# mEFTu2 – Elongation factor Tu, mitochondrial in Drosophila melanogaster

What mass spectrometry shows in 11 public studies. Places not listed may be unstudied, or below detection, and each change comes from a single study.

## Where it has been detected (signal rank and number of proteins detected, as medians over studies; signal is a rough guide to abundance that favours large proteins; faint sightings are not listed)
testis; no. 1500 of 5700 (1 study)
flight muscle; no. 1000 of 2200 (1 study)
S2R+ cells; no. 2000 of 4200 (1 study)
head; no. 2400 of 5300 (3 studies, 1900 to 2500)
larva; no. 3100 of 5100 (2 studies, 2900 to 3300)
prepupa; no. 3800 of 6900 (1 study)

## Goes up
dissected guts of adult male Drosophila melanogaster | P. entomophila infection (16 h) vs uninfected | 1.5x (n=5)

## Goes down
indirect flight muscles of adult Drosophila melanogaster | salm knockdown vs wild type | 2x (n=2)

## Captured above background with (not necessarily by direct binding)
immunoprecipitates from synaptosome preparations of adult Drosophila melanogaster heads | anti-BRP immunoprecipitation vs IgG control | 15x (n=4)

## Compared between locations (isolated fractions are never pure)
Drosophila melanogaster | jump muscle vs flight muscle | 3.5x lower (n=2)